== At4g39320 (microtubule-associated protein-like protein) in Arabidopsis thaliana ==

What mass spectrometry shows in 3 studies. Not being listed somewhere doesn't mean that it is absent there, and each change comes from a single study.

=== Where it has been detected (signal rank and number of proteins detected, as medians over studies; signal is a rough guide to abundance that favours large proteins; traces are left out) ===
- cultured cells: no. 2200 of 3500 (1 study)

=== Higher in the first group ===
- phosphite vs phosphate-starved — Arabidopsis thaliana suspension cell cultures — 6.1x (n=4)

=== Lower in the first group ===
- phosphate vs phosphite — Arabidopsis thaliana suspension cell cultures — 3.8x (n=4)

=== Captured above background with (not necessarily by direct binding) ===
- TurboID-YFP-LTI6b pull-down vs no-bait background control, in Col-0 — streptavidin pull-downs from 5-day-old Arabidopsis thaliana whole seedlings — quantified only in Col-0 LTI6b bait (n=3)
- TurboID-YFP-LTI6b pull-down vs untagged Col-0 background — streptavidin pull-downs from biotin-treated Col-0 seedlings expressing TurboID-YFP-LTI6b vs streptavidin pull-downs from biotin-treated Col-0 seedlings without TurboID construct — quantified only in LTI6b in Col-0 (n=3)

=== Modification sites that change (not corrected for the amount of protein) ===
- K80 ubiquitination (K-ε-GG) (AT4G39320): dexamethasone (10 µM, 6 h, VND7 induction) vs mock, in VND7-VP16-GR line — 10-day-old Arabidopsis thaliana seedlings — quantified only in VND7 DEX (n=4)
- S37 phosphorylation (AT4G39320): phosphate vs phosphate-starved — Arabidopsis thaliana suspension cell cultures — quantified only in phosphate (n=4)
- S39 phosphorylation (AT4G39320): phosphate vs phosphate-starved — Arabidopsis thaliana suspension cell cultures — quantified only in phosphate (n=4)